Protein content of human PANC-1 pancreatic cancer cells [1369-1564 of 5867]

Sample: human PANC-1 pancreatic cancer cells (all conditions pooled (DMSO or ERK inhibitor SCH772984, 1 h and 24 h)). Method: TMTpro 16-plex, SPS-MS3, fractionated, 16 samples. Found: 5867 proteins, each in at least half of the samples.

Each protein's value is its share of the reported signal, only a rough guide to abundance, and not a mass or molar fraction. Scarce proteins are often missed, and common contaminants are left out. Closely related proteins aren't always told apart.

Rank	Gene	Protein id	Protein	Abundance (%)
1369	COL18A1	P39060	Collagen alpha-1(XVIII) chain	0.012
1370	UPP1	Q16831	Uridine phosphorylase 1	0.012
1371	COPS2	P61201	COP9 signalosome complex subunit 2	0.012
1372	ISOC1	Q96CN7	Isochorismatase domain-containing protein 1	0.012
1373	SF3A2	Q15428	Splicing factor 3A subunit 2	0.012
1374	MRTFB	Q9ULH7	Myocardin-related transcription factor B	0.012
1375	SEMA4B	Q9NPR2	Semaphorin-4B	0.012
1376	PWP2	Q15269	Periodic tryptophan protein 2 homolog	0.012
1377	NUP107	P57740	Nuclear pore complex protein Nup107	0.012
1378	LAS1L	Q9Y4W2	Ribosomal biogenesis protein LAS1L	0.012
1379	YES1	P07947	Tyrosine-protein kinase Yes	0.012
1380	CNN2	Q99439	Calponin-2	0.012
1381	STAG2	Q8N3U4	Cohesin subunit SA-2	0.012
1382	SLC26A2	P50443	Sulfate transporter	0.012
1383	DAZAP1	Q96EP5	DAZ-associated protein 1	0.012
1384	TXNL1	O43396	Thioredoxin-like protein 1	0.012
1385	NDUFA10	O95299	NADH dehydrogenase [ubiquinone] 1 alpha subcomplex subunit 10, mitochondrial	0.012
1386	CD2BP2	O95400	CD2 antigen cytoplasmic tail-binding protein 2	0.012
1387	PRPSAP2	O60256	Phosphoribosyl pyrophosphate synthase-associated protein 2	0.012
1388	PSMD8	P48556	26S proteasome non-ATPase regulatory subunit 8	0.012
1389	EMD	P50402	Emerin	0.012
1390	FKBP9	O95302	Peptidyl-prolyl cis-trans isomerase FKBP9	0.012
1391	MRPL1	Q9BYD6	Large ribosomal subunit protein uL1m	0.012
1392	CAP2	P40123	Adenylyl cyclase-associated protein 2	0.012
1393	GNB1	P62873	Guanine nucleotide-binding protein G(I)/G(S)/G(T) subunit beta-1	0.012
1394	RIC8A	Q9NPQ8	Chaperone Ric-8A	0.012
1395	PSMD14	O00487	26S proteasome non-ATPase regulatory subunit 14	0.012
1396	NTPCR	Q9BSD7	Cancer-related nucleoside-triphosphatase	0.012
1397	DCTN4	Q9UJW0	Dynactin subunit 4	0.012
1398	PSMB5	P28074	Proteasome subunit beta type-5	0.012
1399	PLAA	Q9Y263	Phospholipase A-2-activating protein	0.012
1400	UTP15	Q8TED0	U3 small nucleolar RNA-associated protein 15 homolog	0.012
1401	DHX16	O60231	Pre-mRNA-splicing factor ATP-dependent RNA helicase DHX16	0.012
1402	ARRB1	P49407	Beta-arrestin-1	0.012
1403	TSG101	Q99816	Tumor susceptibility gene 101 protein	0.012
1404	ARHGEF12	Q9NZN5	Rho guanine nucleotide exchange factor 12	0.012
1405	RABGAP1	Q9Y3P9	Rab GTPase-activating protein 1	0.012
1406	SRSF5	Q13243	Serine/arginine-rich splicing factor 5	0.012
1407	MTCH2	Q9Y6C9	Mitochondrial carrier homolog 2	0.012
1408	SUMO2	P61956	Small ubiquitin-related modifier 2	0.012
1409	RIGI	O95786	Antiviral innate immune response receptor RIG-I	0.012
1410	TSN	Q15631	Translin	0.012
1411	COMT	P21964	Catechol O-methyltransferase	0.012
1412	CTR9	Q6PD62	RNA polymerase-associated protein CTR9 homolog	0.012
1413	LMAN2	Q12907	Vesicular integral-membrane protein VIP36	0.012
1414	TUBB2B	Q9BVA1	Tubulin beta-2B chain	0.012
1415	CIAPIN1	Q6FI81	Anamorsin	0.012
1416	GATD3	P0DPI2	Glutamine amidotransferase-like class 1 domain-containing protein 3, mitochondrial	0.012
1417	GTF3C1	Q12789	General transcription factor 3C polypeptide 1	0.012
1418	POP1	Q99575	Ribonucleases P/MRP protein subunit POP1	0.012
1419	SEC23B	Q15437	Protein transport protein Sec23B	0.012
1420	DDX42	Q86XP3	ATP-dependent RNA helicase DDX42	0.012
1421	NOL6	Q9H6R4	Nucleolar protein 6	0.012
1422	DHX36	Q9H2U1	ATP-dependent DNA/RNA helicase DHX36	0.012
1423	PPP2R5D	Q14738	Serine/threonine-protein phosphatase 2A 56 kDa regulatory subunit delta isoform	0.012
1424	ERP44	Q9BS26	Endoplasmic reticulum resident protein 44	0.012
1425	ARHGEF2	Q92974	Rho guanine nucleotide exchange factor 2	0.012
1426	MRPL21	Q7Z2W9	Large ribosomal subunit protein bL21m	0.012
1427	IK	Q13123	Protein Red	0.012
1428	USP8	P40818	Ubiquitin carboxyl-terminal hydrolase 8	0.012
1429	ALDH3A2	P51648	Aldehyde dehydrogenase family 3 member A2	0.011
1430	B2M	P61769	Beta-2-microglobulin	0.011
1431	MEPCE	Q7L2J0	7SK snRNA methylphosphate capping enzyme	0.011
1432	PEX19	P40855	Peroxisomal biogenesis factor 19	0.011
1433	CNP	P09543	2',3'-cyclic-nucleotide 3'-phosphodiesterase	0.011
1434	CENPV	Q7Z7K6	Centromere protein V	0.011
1435	CRTAP	O75718	Cartilage-associated protein	0.011
1436	SRSF9	Q13242	Serine/arginine-rich splicing factor 9	0.011
1437	ZNF207	O43670	BUB3-interacting and GLEBS motif-containing protein ZNF207	0.011
1438	RPS27L	Q71UM5	Ribosomal protein eS27-like	0.011
1439	PARD6B	Q9BYG5	Partitioning defective 6 homolog beta	0.011
1440	RBM34	P42696	RNA-binding protein 34	0.011
1441	ZNF638	Q14966	Zinc finger protein 638	0.011
1442	LIG3	P49916	DNA ligase 3	0.011
1443	VPS35L	Q7Z3J2	VPS35 endosomal protein-sorting factor-like	0.011
1444	ACAT2	Q9BWD1	Acetyl-CoA acetyltransferase, cytosolic	0.011
1445	CMPK2	Q5EBM0	UMP-CMP kinase 2, mitochondrial	0.011
1446	RBM17	Q96I25	Splicing factor 45	0.011
1447	KIF2C	Q99661	Kinesin-like protein KIF2C	0.011
1448	KNTC1	P50748	Kinetochore-associated protein 1	0.011
1449	LARP4	Q71RC2	La-related protein 4	0.011
1450	GSTM2	P28161	Glutathione S-transferase Mu 2	0.011
1451	LXN	Q9BS40	Latexin	0.011
1452	TFAM	Q00059	Transcription factor A, mitochondrial	0.011
1453	SIL1	Q9H173	Nucleotide exchange factor SIL1	0.011
1454	LAMA5	O15230	Laminin subunit alpha-5	0.011
1455	PRKAG1	P54619	5'-AMP-activated protein kinase subunit gamma-1	0.011
1456	IVD	P26440	Isovaleryl-CoA dehydrogenase, mitochondrial	0.011
1457	PTGES2	Q9H7Z7	Prostaglandin E synthase 2	0.011
1458	CCDC86	Q9H6F5	Coiled-coil domain-containing protein 86	0.011
1459	TMED2	Q15363	Transmembrane emp24 domain-containing protein 2	0.011
1460	RPF2	Q9H7B2	Ribosome production factor 2 homolog	0.011
1461	SUN1	O94901	SUN domain-containing protein 1	0.011
1462	ANXA7	P20073	Annexin A7	0.011
1463	MAP2	P11137	Microtubule-associated protein 2	0.011
1464	HNRNPH2	P55795	Heterogeneous nuclear ribonucleoprotein H2	0.011
1465	TFIP11	Q9UBB9	Tuftelin-interacting protein 11	0.011
1466	UBR1	Q8IWV7	E3 ubiquitin-protein ligase UBR1	0.011
1467	RPAP3	Q9H6T3	RNA polymerase II-associated protein 3	0.011
1468	PARVA	Q9NVD7	Alpha-parvin	0.011
1469	PRKACA	P17612	cAMP-dependent protein kinase catalytic subunit alpha	0.011
1470	RPRD1B	Q9NQG5	Regulation of nuclear pre-mRNA domain-containing protein 1B	0.011
1471	TIAL1	Q01085	Nucleolysin TIAR	0.011
1472	PITPNB	P48739	Phosphatidylinositol transfer protein beta isoform	0.011
1473	GTF2F2	P13984	General transcription factor IIF subunit 2	0.011
1474	ITGB5	P18084	Integrin beta-5	0.011
1475	CYB5R1	Q9UHQ9	NADH-cytochrome b5 reductase 1	0.011
1476	LPP	Q93052	Lipoma-preferred partner	0.011
1477	RFC4	P35249	Replication factor C subunit 4	0.011
1478	SACM1L	Q9NTJ5	Phosphatidylinositol-3-phosphatase SAC1	0.011
1479	DNMT3B	Q9UBC3	DNA (cytosine-5)-methyltransferase 3B	0.011
1480	ZC3H11A	O75152	Zinc finger CCCH domain-containing protein 11A	0.011
1481	PLEKHG5	O94827	Pleckstrin homology domain-containing family G member 5	0.011
1482	RBM8A	Q9Y5S9	RNA-binding protein 8A	0.011
1483	FABP5	Q01469	Fatty acid-binding protein 5	0.011
1484	APEH	P13798	Acylamino-acid-releasing enzyme	0.011
1485	EIF4G3	O43432	Eukaryotic translation initiation factor 4 gamma 3	0.011
1486	WDR36	Q8NI36	WD repeat-containing protein 36	0.011
1487	ALDH1B1	P30837	Aldehyde dehydrogenase X, mitochondrial	0.011
1488	RER1	O15258	Protein RER1	0.011
1489	GPS1	Q13098	COP9 signalosome complex subunit 1	0.011
1490	MYEF2	Q9P2K5	Myelin expression factor 2	0.011
1491	ISOC2	Q96AB3	Isochorismatase domain-containing protein 2	0.011
1492	CCDC22	O60826	Coiled-coil domain-containing protein 22	0.011
1493	PDIA5	Q14554	Protein disulfide-isomerase A5	0.011
1494	UCHL3	P15374	Ubiquitin carboxyl-terminal hydrolase isozyme L3	0.011
1495	IMPA1	P29218	Inositol monophosphatase 1	0.011
1496	FERMT2	Q96AC1	Fermitin family homolog 2	0.011
1497	HM13	Q8TCT9	Signal peptide peptidase	0.011
1498	TACC3	Q9Y6A5	Transforming acidic coiled-coil-containing protein 3	0.011
1499	AP3M1	Q9Y2T2	AP-3 complex subunit mu-1	0.011
1500	HECTD1	Q9ULT8	E3 ubiquitin-protein ligase HECTD1	0.011
1501	LGMN	Q99538	Legumain	0.011
1502	FKBP5	Q13451	Peptidyl-prolyl cis-trans isomerase FKBP5	0.011
1503	IMUP	Q9GZP8	Immortalization up-regulated protein	0.011
1504	CLTB	P09497	Clathrin light chain B	0.011
1505	P3H1	Q32P28	Prolyl 3-hydroxylase 1	0.011
1506	ARPC1A	Q92747	Actin-related protein 2/3 complex subunit 1A	0.011
1507	CYB5R2	Q6BCY4	NADH-cytochrome b5 reductase 2	0.011
1508	BAG2	O95816	BAG family molecular chaperone regulator 2	0.011
1509	ZCCHC8	Q6NZY4	Zinc finger CCHC domain-containing protein 8	0.011
1510	HELLS	Q9NRZ9	Lymphoid-specific helicase	0.011
1511	NOC3L	Q8WTT2	Nucleolar complex protein 3 homolog	0.011
1512	PPIL4	Q8WUA2	Peptidyl-prolyl cis-trans isomerase-like 4	0.01
1513	PES1	O00541	Pescadillo homolog	0.01
1514	SIN3A	Q96ST3	Paired amphipathic helix protein Sin3a	0.01
1515	AKR1B1	P15121	Aldo-keto reductase family 1 member B1	0.01
1516	GNAI2	P04899	Guanine nucleotide-binding protein G(i) subunit alpha-2	0.01
1517	SAMM50	Q9Y512	Sorting and assembly machinery component 50 homolog	0.01
1518	MBOAT7	Q96N66	Membrane-bound acylglycerophosphatidylinositol O-acyltransferase MBOAT7	0.01
1519	MPHOSPH10	O00566	U3 small nucleolar ribonucleoprotein protein MPP10	0.01
1520	RTF1	Q92541	RNA polymerase-associated protein RTF1 homolog	0.01
1521	GTF2F1	P35269	General transcription factor IIF subunit 1	0.01
1522	WDHD1	O75717	WD repeat and HMG-box DNA-binding protein 1	0.01
1523	PRDX4	Q13162	Peroxiredoxin-4	0.01
1524	ILVBL	A1L0T0	2-hydroxyacyl-CoA lyase 2	0.01
1525	NCBP1	Q09161	Nuclear cap-binding protein subunit 1	0.01
1526	EHD2	Q9NZN4	EH domain-containing protein 2	0.01
1527	S100A13	Q99584	Protein S100-A13	0.01
1528	MAP2K2	P36507	Dual specificity mitogen-activated protein kinase kinase 2	0.01
1529	PMM2	O15305	Phosphomannomutase 2	0.01
1530	AGK	Q53H12	Acylglycerol kinase, mitochondrial	0.01
1531	YME1L1	Q96TA2	ATP-dependent zinc metalloprotease YME1L1	0.01
1532	TBRG4	Q969Z0	FAST kinase domain-containing protein 4	0.01
1533	RNF20	Q5VTR2	E3 ubiquitin-protein ligase BRE1A	0.01
1534	BLMH	Q13867	Bleomycin hydrolase	0.01
1535	UBE3A	Q05086	Ubiquitin-protein ligase E3A	0.01
1536	GAK	O14976	Cyclin-G-associated kinase	0.01
1537	PHF6	Q8IWS0	PHD finger protein 6	0.01
1538	PMPCA	Q10713	Mitochondrial-processing peptidase subunit alpha	0.01
1539	DNTTIP2	Q5QJE6	Deoxynucleotidyltransferase terminal-interacting protein 2	0.01
1540	RRAS2	P62070	Ras-related protein R-Ras2	0.01
1541	NUP85	Q9BW27	Nuclear pore complex protein Nup85	0.01
1542	HAT1	O14929	Histone acetyltransferase type B catalytic subunit	0.01
1543	PYCARD	Q9ULZ3	Apoptosis-associated speck-like protein containing a CARD	0.01
1544	POLR2C	P19387	DNA-directed RNA polymerase II subunit RPB3	0.01
1545	DNAJC11	Q9NVH1	DnaJ homolog subfamily C member 11	0.01
1546	GPD2	P43304	Glycerol-3-phosphate dehydrogenase, mitochondrial	0.01
1547	SF3B6	Q9Y3B4	Splicing factor 3B subunit 6	0.01
1548	PAPSS1	O43252	Bifunctional 3'-phosphoadenosine 5'-phosphosulfate synthase 1	0.01
1549	DDX10	Q13206	Probable ATP-dependent RNA helicase DDX10	0.01
1550	EIF4A2	Q14240	Eukaryotic initiation factor 4A-II	0.01
1551	NAA10	P41227	N-alpha-acetyltransferase 10	0.01
1552	RBM12	Q9NTZ6	RNA-binding protein 12	0.01
1553	SNW1	Q13573	SNW domain-containing protein 1	0.01
1554	DFFA	O00273	DNA fragmentation factor subunit alpha	0.01
1555	ATXN2	Q99700	Ataxin-2	0.01
1556	PPP1R8	Q12972	Nuclear inhibitor of protein phosphatase 1	0.01
1557	SNX9	Q9Y5X1	Sorting nexin-9	0.01
1558	FAM114A2	Q9NRY5	Protein FAM114A2	0.01
1559	LAMC1	P11047	Laminin subunit gamma-1	0.01
1560	MMS19	Q96T76	MMS19 nucleotide excision repair protein homolog	0.01
1561	CLPB	Q9H078	Mitochondrial disaggregase	0.01
1562	DCAF13	Q9NV06	DDB1- and CUL4-associated factor 13	0.01
1563	TTK	P33981	Dual specificity protein kinase TTK	0.01
1564	BSG	P35613	Basigin	0.01